**Proteome of Cupriavidus metallidurans CH34 cells kept two days in mineral water without copper (1 to 332 of 1992)**

Cupriavidus metallidurans CH34 is a soil bacterium that serves as a model for bacterial metal resistance; many of its resistance genes sit on two megaplasmids. Cells grown in gluconate minimal medium were moved into filtered mineral water and held for two days without added copper. This is the untreated reference for a time course in which low copper drives the cells into a viable-but-nonculturable state.

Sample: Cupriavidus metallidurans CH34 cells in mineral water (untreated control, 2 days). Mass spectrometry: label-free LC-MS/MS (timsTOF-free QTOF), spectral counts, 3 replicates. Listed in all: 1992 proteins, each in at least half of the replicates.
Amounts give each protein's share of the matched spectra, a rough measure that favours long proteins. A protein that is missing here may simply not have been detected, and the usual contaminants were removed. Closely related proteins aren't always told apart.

Gene	Protein	Amount (%)
Rmet_5504	Outer membrane protein (Porin)	1
groEL	Chaperonin GroEL	0.97
bug	Extra-cytoplasmic Solute Receptor protein	0.89
sucA	Oxoglutarate dehydrogenase (succinyl-transferring)	0.74
icdA	Isocitrate dehydrogenase	0.65
acnA2	Aconitate hydratase	0.64
aceE	Pyruvate dehydrogenase E1 component	0.64
gltI	Glutamate and aspartate transporter subunit periplasmic-binding component of ABC superfamily	0.64
tuf1	Elongation factor Tu	0.6
fusA1	Elongation factor G 1	0.55
livK1	Leucine/isoleucine/valine transporter subunit, periplasmic-binding component of ABC superfamily	0.54
gltB	Glutamate synthase, large subunit	0.51
atpD	ATP synthase subunit beta	0.47
sdhA	Succinate dehydrogenase flavoprotein subunit	0.47
ompA	Outer membrane protein or related peptidoglycan-associated (Lipo)protein	0.46
gltA	Citrate synthase	0.45
rpoC	DNA-directed RNA polymerase subunit beta'	0.44
rpoB	DNA-directed RNA polymerase subunit beta	0.43
livK2	ABC-type transporter, periplasmic component: HAAT family	0.43
mdh	Malate dehydrogenase	0.42
hoxG	HoxG hydrogenase 1, large subunit Uptake hydrogenase large subunit (Hydrogenlyase) (Membrane-bound hydrogenase large subunit) (Belongs to CMGI-2)	0.42
Rmet_3518	ABC-type transporter, periplasmic component	0.42
hoxH	NAD-reducing hydrogenase hoxS subunit beta	0.41
nuoG	NADH-quinone oxidoreductase	0.41
atpA	ATP synthase subunit alpha	0.4
maeB1	Fused malic enzyme oxidoreductase phosphotransacetylase	0.4
infB	Translation initiation factor IF-2	0.39
sucC	Succinate--CoA ligase	0.39
pnp	Polyribonucleotide nucleotidyltransferase	0.38
cbbL	Ribulose bisphosphate carboxylase large chain	0.38
dnaK	Chaperone protein DnaK	0.37
phaA	Acetyl-CoA acetyltransferase (Acetoacetyl-CoA thiolase)	0.37
Rmet_1211	Putative ABC transporter, periplasmic substrate-binding protein	0.36
Rmet_3488	ABC-type transporter, periplasmic component (Branched-chain amino acid transport)	0.35
maeB	NADP-dependent fused malic enzyme oxidoreductase phosphotransacetylase	0.34
tig	Trigger factor	0.32
hoxF	NAD-reducing hydrogenase diaphorase moiety large subunit	0.32
sucB	Dihydrolipoyllysine-residue succinyltransferase component of 2-oxoglutarate dehydrogenase complex	0.31
yaeT	Outer membrane protein assembly factor BamA	0.31
ctpA	C-terminal processing peptidase	0.31
odhL	Dihydrolipoyl dehydrogenase	0.3
asdA	Aminotransferase	0.3
rpoA	DNA-directed RNA polymerase subunit alpha	0.29
adh	Alcohol dehydrogenase, zinc-binding	0.28
yeaG	Putative serine protein kinase	0.28
ptxB	Phosphite transport system-binding protein ptxB	0.28
Rmet_5886	Outer membrane protein, OmpW family	0.28
Rmet_0421	Ysc84 domain-containing protein	0.27
phaB	Acetoacetyl-CoA reductase	0.27
pstS	Phosphate-binding protein PstS	0.27
gdhB	Glutamate dehydrogenase	0.27
sdhB	Succinate dehydrogenase iron-sulfur subunit	0.27
bfr	Bacterioferritin	0.26
pal	Peptidoglycan-associated protein	0.26
glnA	Glutamine synthetase	0.26
gadB	Glutamate decarboxylase	0.25
mucD	Periplasmic serine endoprotease DegP-like	0.25
secA	Protein translocase subunit SecA	0.25
lpdA	Dihydrolipoyl dehydrogenase	0.25
pepA	Probable cytosol aminopeptidase	0.25
gyrB	DNA gyrase subunit B	0.24
guaB	Inosine-5'-monophosphate dehydrogenase	0.24
fusA2	Elongation factor G 2	0.24
lon	Lon protease	0.24
cbbT2	Transketolase	0.24
Rmet_3543	TRAP-type mannitol/chloroaromatic compound transport system, periplasmic component	0.23
pps	Phosphoenolpyruvate synthase	0.23
eno1	Enolase 1	0.23
gyrA	DNA gyrase subunit A	0.23
clpB	Chaperone protein ClpB	0.23
ompP	Putative outer membrane pore protein (Gram-negative type)	0.23
rne	Ribonuclease E	0.23
hupB	Histone-like bacterial DNA-binding protein	0.23
etfA	Electron transfer flavoprotein subunit alpha (Alpha-ETF) (Electron transfer flavoprotein large subunit) (ETFLS)	0.22
fumA	Fumarate hydratase class I	0.22
alaS	Alanine--tRNA ligase	0.22
tyrB	Aminotransferase	0.22
ugpB	Glycerol-3-phosphate transporter subunit periplasmic-binding component of ABC superfamily	0.22
pntAa	NAD(P) transhydrogenase (Alpha subunit part 1) oxidoreductase protein	0.22
etfB	Electron transfer flavoprotein subunit beta	0.22
Rmet_1069	Putative lipoprotein	0.22
katG	Catalase-peroxidase	0.22
topB	DNA topoisomerase	0.22
Rmet_4742	Histone-like DNA-binding protein	0.22
ansB	Periplasmic L-asparaginase II	0.22
etfD	Electron transfer flavoprotein-ubiquinone oxidoreductase	0.22
hflK	Protein HflK	0.21
rpsA	30S ribosomal protein S1	0.21
ilvC	Ketol-acid reductoisomerase (NADP(+))	0.21
nusA	Transcription termination/antitermination protein NusA	0.21
Rmet_0282	Peptidase M16-like protein (Zn-dependent peptidase)	0.21
aceF	Acetyltransferase component of pyruvate dehydrogenase complex	0.21
tsf	Elongation factor Ts	0.2
ahcY	Adenosylhomocysteinase	0.2
aceB	Malate synthase	0.2
hoxI	Cyclic nucleotide-binding domain (CNMP-BD) protein	0.2
Rmet_4566	DUF1254 domain-containing protein	0.2
phoA1	Alkaline phosphatase	0.2
pilQ	Pili assembly protein PilQ	0.2
metG	Methionine--tRNA ligase	0.2
Rmet_2229	ABC-type sugar transporter, periplasmic component, probable sugar binding	0.19
uspA9	Universal stress protein	0.19
acsA	Acetyl-coenzyme A synthetase	0.19
gltD	Glutamate synthase, 4Fe-4S protein, small subunit	0.19
phoA2	Alkaline phosphatase	0.19
Rmet_3531	Large extracellular alpha-helicalprotein	0.19
Rmet_3669	3-oxoadipyl-CoA thiolase	0.19
Rmet_2470	Type IV-pili assembly fimV-related transmembrane protein	0.18
btuB	Outer membrane cobalamin receptor, TonB dependent(BtuB)	0.18
Rmet_1418	Regulator RcnB of Ni and Co efflux	0.18
betB	Betaine-aldehyde dehydrogenase	0.18
Rmet_1970	PhoH family protein	0.18
glyA	Serine hydroxymethyltransferase	0.18
sucD	Succinate--CoA ligase	0.18
nuoD	NADH-quinone oxidoreductase subunit D	0.18
cbbS	Ribulose 1,5-bisphosphate carboxylase/oxygenase, RuBisCO (Type I) small subunit (CbbS)	0.18
sodB	Superoxide dismutase	0.18
pykA1	Pyruvate kinase	0.18
fabF	3-oxoacyl-[acyl-carrier-protein] synthase 2	0.18
nirS	Nitrite reductase (Cytochrome cd1) (Cytochrome oxidase) (Hydroxylamine reductase)	0.18
Rmet_2122	ABC-type transporter, periplasmic component	0.18
prpC	Citrate synthase	0.17
ppiD	Peptidyl-prolyl cis-trans isomerase	0.17
valS	Valine--tRNA ligase	0.17
aspS	Aspartate--tRNA(Asp/Asn) ligase	0.17
phcQ	Response regulaotr, CheY family belongs to the phcBSRQ operon that regulates phcA	0.17
ppc	Phosphoenolpyruvate carboxylase	0.17
bdhA	D-beta-hydroxybutyrate dehydrogenase	0.17
Rmet_0690	Putative amino-acid-binding periplasmic abc transporter protein	0.17
hflC	Protein HflC	0.17
accC	Biotin carboxylase	0.17
uvrA2	Excinuclease ABC, A subunit (UvrA family protein)	0.17
nuoF	NADH-quinone oxidoreductase subunit F	0.17
purA	Adenylosuccinate synthetase	0.17
phaC1	Poly(3-hydroxybutyrate) polymerase	0.17
Rmet_2496	Putative extracellular solute-binding, family 5 ABC-type transporter protein	0.17
surA	Chaperone SurA	0.17
Rmet_5635	Penicillin amidase (Peptidase S45)	0.16
pdxH	Pyridoxine/pyridoxamine 5'-phosphate oxidase	0.16
Rmet_0283	Peptidase M16-like protein (Probable peptidase signal peptide protein)	0.16
fadB	3-hydroxyacyl-CoA dehydrogenase	0.16
plcN	Phospholipase C	0.16
ccoO	Cbb3-type cytochrome oxidase, monoheme subunit II	0.16
tolB	Tol-Pal system protein TolB	0.16
atoB	Acetyl-CoA acetyltransferase	0.16
rplA	Large ribosomal subunit protein uL1	0.15
pheT	Phenylalanine--tRNA ligase beta subunit	0.15
dat	D-amino-acid transaminase, aminotransferase class IV ( D-alanine transaminase)	0.15
ahpC	Alkyl hydroperoxide reductase C	0.15
rho	Transcription termination factor Rho	0.15
Rmet_0794	Uncharacterized ABC-type transport system, periplasmic component/surface lipoprotein	0.15
dsbA	Thiol:disulfide interchange protein	0.15
coxL	Putative carbon-monoxide dehydrogenase, large subunt	0.15
Rmet_0218	ABC-type transporter, periplasmic component: HAAT family	0.15
leuB	3-isopropylmalate dehydrogenase	0.15
pepN	Aminopeptidase N	0.15
ppiB	Peptidyl-prolyl cis-trans isomerase	0.15
Rmet_2116	Metallopeptidase, M23B subfamily	0.15
uspA1	Universal stress protein, UspA family	0.15
hypB2	GTP hydrolase involved in nickel liganding into hydrogenases	0.15
leuS	Leucine--tRNA ligase	0.15
asd	Aspartate-semialdehyde dehydrogenase	0.15
argG	Argininosuccinate synthase	0.15
ybbK	Putative protease, membrane anchored	0.15
purL	Phosphoribosylformylglycinamidine synthase	0.15
dnaN	Beta sliding clamp	0.14
napA	Periplasmic nitrate reductase	0.14
hemB	Delta-aminolevulinic acid dehydratase	0.14
cbbG2	Glyceraldehyde-3-phosphate dehydrogenase	0.14
hemL	Glutamate-1-semialdehyde 2,1-aminomutase	0.14
glmS	Glutamine--fructose-6-phosphate aminotransferase [isomerizing]	0.14
fabI	Enoyl-[acyl-carrier-protein] reductase	0.14
proS	Proline--tRNA ligase	0.14
Rmet_1696	DUF2950 domain-containing protein	0.14
icd	Isocitrate dehydrogenase	0.14
dpsA	DNA protection during starvation or oxydative stress transcription regulator protein Metalloregulation DNA-binding stress protein	0.14
leuA	2-isopropylmalate synthase	0.14
uspA3	Universal stress protein, UspA family	0.14
purH	Bifunctional purine biosynthesis protein PurH	0.14
rpsB	Small ribosomal subunit protein uS2	0.14
Rmet_1705	DUF5666 domain-containing protein	0.14
atpG	ATP synthase gamma chain	0.13
pgk2	Phosphoglycerate kinase	0.13
Rmet_0367	Putative Fe-S oxidoreductase FAD/FMN-containing dehydrogenase oxidoreductase protein	0.13
pepP	Proline aminopeptidase P II	0.13
rnr	Ribonuclease R	0.13
prlC	Oligopeptidase A	0.13
yfgL	Outer membrane protein assembly factor BamB	0.13
tctC	Periplasmic tricarboxylate binding receptor (TctC)	0.13
ndk	Nucleoside diphosphate kinase	0.13
hypE2	Carbamoyl phosphate phosphatase, hydrogenase 3 maturation protein	0.13
Rmet_4592	Epimerase domain-containing protein	0.13
cbbQ	Rubisco activation protein	0.13
dac	Serine-type D-Ala-D-Ala carboxypeptidase	0.13
ftsA	Cell division protein FtsA	0.13
Rmet_6162	Transcriptional regulator XRE family	0.13
ppiA	Peptidyl-prolyl cis-trans isomerase	0.13
rpoD1	RNA polymerase sigma factor RpoD	0.13
ccoP	Cbb3-type cytochrome c oxidase subunit	0.13
tyrS	Tyrosine--tRNA ligase	0.13
Rmet_0917	Putative peptidoglycan binding protein containing LysM domain	0.13
guaA	GMP synthase [glutamine-hydrolyzing]	0.12
Rmet_1868	Peptidyl-prolyl cis-trans isomerase	0.12
cbbA3	Fructose-1,6-bisphosphate aldolase	0.12
coxB	Cytochrome c oxidase subunit 2	0.12
petA	Ubiquinol-cytochrome c reductase iron-sulfur subunit	0.12
bcsB	Cyclic di-GMP-binding protein	0.12
Rmet_1695	DUF3300 domain-containing protein	0.12
pilT	PilT, Type IV pilus twitching motility protein	0.12
Rmet_3570	Transcriptional regulator, LysR family	0.12
dksA	RNA polymerase-binding transcription factor DksA	0.12
metY	O-acetylhomoserine/O-acetylserine sulfhydrylase	0.12
pyrH	Uridylate kinase	0.12
rplC	Large ribosomal subunit protein uL3	0.12
htpG	Chaperone protein HtpG	0.12
dapD	2,3,4,5-tetrahydropyridine-2,6-dicarboxylate N-succinyltransferase	0.12
argJ	Arginine biosynthesis bifunctional protein ArgJ	0.12
Rmet_5339	CsgG family protein Curli production assembly/transport component	0.12
hup	Histone-like DNA-binding protein (HU)	0.12
carB	Carbamoyl-phosphate synthase large chain	0.12
secD	Protein translocase subunit SecD	0.12
glyS	Glycine--tRNA ligase beta subunit	0.12
rplJ	Large ribosomal subunit protein uL10	0.12
thrA	Homoserine dehydrogenase	0.12
pyrX	Dihydroorotase (DHOase)	0.12
Rmet_0924	Zinc-binding dehydrogenase superfamily (Quinone oxidoreductase, NADPH dependent)	0.12
hlpA	Periplasmic chaperone	0.12
rpsG	Small ribosomal subunit protein uS7	0.12
argD	Acetylornithine aminotransferase	0.11
yggG	Peptidase M48, Ste24p	0.11
trxA	Thioredoxin	0.11
recA	Protein RecA	0.11
ycdW	2-ketoacid reductase	0.11
Rmet_0422	Copper-binding protein	0.11
dppA1b	Putative peptide transporter subunit: periplasmic-binding component of ABC superfamily	0.11
rpsC	Small ribosomal subunit protein uS3	0.11
yhdH	Putative oxidoreductase, Zn-dependent and NAD(P)-binding protein	0.11
purF	Amidophosphoribosyltransferase	0.11
Rmet_3826	DUF839 domain-containing protein	0.11
serS	Serine--tRNA ligase	0.11
purM	Phosphoribosylformylglycinamidine cyclo-ligase	0.11
rpsE	Small ribosomal subunit protein uS5	0.11
rplF	Large ribosomal subunit protein uL6	0.11
dapA	4-hydroxy-tetrahydrodipicolinate synthase	0.11
thrC	Threonine synthase	0.11
prs	Ribose-phosphate pyrophosphokinase	0.11
petC	Cytochrome c1 (Transmembrane protein)	0.11
rplB	Large ribosomal subunit protein uL2	0.11
ilvI	Acetolactate synthase	0.11
ileS	Isoleucine--tRNA ligase	0.11
gatA	Glutamyl-tRNA(Gln) amidotransferase subunit A	0.11
pyrB	Aspartate carbamoyltransferase catalytic subunit	0.11
Rmet_1194	Two component transcriptional regulator, LuxR family	0.11
Rmet_4528	Nonspecific acid phosphatase napD-like protein	0.11
fadD	Acyl-CoA synthetase (Long-chain-fatty-acid-CoA ligase)	0.11
atpC	ATP synthase epsilon chain	0.11
tpx	Thiol peroxidase	0.1
gshA	Glutamate-cysteine ligase	0.1
tnp	Transposase ISRme5 (Copy d)	0.1
yebK	Transcriptional regulator, RpiR family	0.1
infC	Translation initiation factor IF-3	0.1
Rmet_3559	Two-component system response regulator(CheY-like receiver)	0.1
glmM	Phosphoglucosamine mutase	0.1
bktB	Acetyl-CoA acetyltransferase	0.1
Rmet_3188	Unassigned peptidase, M61 subfamily (Glycyl aminopeptidase)	0.1
hoxY	NAD-reducing hydrogenase hoxS delta subunit	0.1
Rmet_5721	Outer membrane protein (Porin)	0.1
Rmet_3281	Lipoprotein (Secreted)	0.1
groES	Co-chaperonin GroES	0.1
hisS	Histidine--tRNA ligase	0.1
iorB	Isoquinoline 1-oxidoreductase subunit beta	0.099
yidC	Membrane protein insertase YidC	0.099
pyrG	CTP synthase	0.098
hipO	Hippurate hydrolase (Benzoylglycine amidohydrolase) (Hippuricase)	0.098
hemDX	Putative bifunctional protein (Uroporphyrinogen-III synthase transmembrane protein and Uroporphyrin-III C-methyltransferase)	0.098
Rmet_1183	Conserved hypothetical signal peptide protein	0.098
acnA1	Aconitate hydratase	0.098
pmbA	Peptidase required for the maturation and secretion of the antibiotic peptide MccB17	0.097
hoxU	NAD-reducing hydrogenase diaphorase moiety small subunit	0.097
sspA	Stringent starvation protein A	0.097
argB	Acetylglutamate kinase	0.097
Rmet_1862	ABC-type transporter, periplasmic component: HAAT family	0.097
Rmet_3513	ABC-type transporter, periplasmic component	0.096
acrF	Efflux pump membrane transporter	0.096
Rmet_4770	Putative enzyme	0.096
mreB	Cell shape-determining protein MreB	0.095
Rmet_3579	EF-hand domain-containing protein	0.095
coxM	Putative carbon-monoxide dehydrogenase (Acceptor)	0.095
gltL	Glutamate and aspartate transporter subunit ATP-binding component of ABC superfamily	0.094
hisA	1-(5-phosphoribosyl)-5-[(5-phosphoribosylamino)methylideneamino] imidazole-4-carboxamide isomerase	0.094
dppA	Periplasmic dipeptide transport protein (ABC-type dipeptide transport system, periplasmic component)	0.093
prpE	Propionyl-CoA synthetase	0.093
purB	Adenylosuccinate lyase	0.093
pstB	Phosphate import ATP-binding protein PstB	0.093
Rmet_3233	Periplasmic serine endoprotease DegP-like	0.093
ompR	Two-component transcriptional regulator, winged helix family	0.093
garR	Tartronate semialdehyde reductase	0.093
Rmet_2281	Heme-binding protein	0.093
ftsH	ATP-dependent zinc metalloprotease FtsH	0.092
aroG	Phospho-2-dehydro-3-deoxyheptonate aldolase	0.092
Rmet_0945	Acyl-CoA dehydrogenase	0.092
betA2	Choline dehydrogenase, a flavoprotein	0.092
lysS	Lysine--tRNA ligase	0.092
cpoB	Cell division coordinator CpoB	0.092
purK	N5-carboxyaminoimidazole ribonucleotide synthase	0.092
purC	Phosphoribosylaminoimidazole-succinocarboxamide synthase	0.091
argC1	N-acetyl-gamma-glutamyl-phosphate reductase	0.091
ilvE	Branched-chain-amino-acid aminotransferase	0.09
lysC	Aspartokinase	0.09
atoD	Acetyl-CoA:acetoacetyl-CoA transferase, alpha subunit	0.09
Rmet_4131	Alkyl hydroperoxide reductase C	0.089
aatA	Aspartate aminotransferase	0.089
Rmet_2713	Putative heat shock protein (HslJ-like)	0.087
ivd1	Isovaleryl-CoA dehydrogenase	0.087
cpdB	2':3'-cyclic-nucleotide 2'-phosphodiesterase	0.087
rpsD	Small ribosomal subunit protein uS4	0.087
petB	Cytochrome b	0.086
Rmet_0714	DUF2059 domain-containing protein	0.086
argF	Ornithine carbamoyltransferase	0.086
Rmet_2793	Putative periplasmic or secreted protein	0.086
rplD	Large ribosomal subunit protein uL4	0.086
Rmet_2491	Uncharacterized protein	0.086
Rmet_1685	Putative HlyD family secretion protein	0.085
Rmet_0531	Short-chain alcohol dehydrogenase/3-hydroxyacyl-CoA dehydrogenase	0.085
Rmet_3554	FAD-dependent pyridine nucleotide-disulphide oxidoreductase	0.085
kdsA	2-dehydro-3-deoxyphosphooctonate aldolase	0.085
trpS	Tryptophan--tRNA ligase	0.085
mmsA	Methylmalonate-semialdehyde dehydrogenase	0.085
Rmet_3321	Dienelactone hydrolase (Carboxymethylenebutenolidase)	0.085
Rmet_3973	Putative methyl-accepting chemotaxis sensory transducer	0.085
livF1	Leucine/isoleucine/valine transporter subunit, ATP-binding component of ABC superfamily	0.084
Rmet_2622	Putative carboxymethylenebutenolidase (Dienelactone hydrolase)	0.084

Enzymes of the citric acid cycle (aconitase, isocitrate dehydrogenase, oxoglutarate dehydrogenase, succinate dehydrogenase, citrate synthase, malate dehydrogenase) and pyruvate dehydrogenase rank near the top, alongside GroEL, elongation factor Tu and outer membrane porins. Subunits of the uptake and NAD-reducing hydrogenases and the RuBisCO large chain are also prominent, in line with this species' capacity for hydrogen-based autotrophic growth. The PHB synthesis enzymes PhaA and PhaB are among the abundant proteins, reflecting the storage polymer these cells accumulate.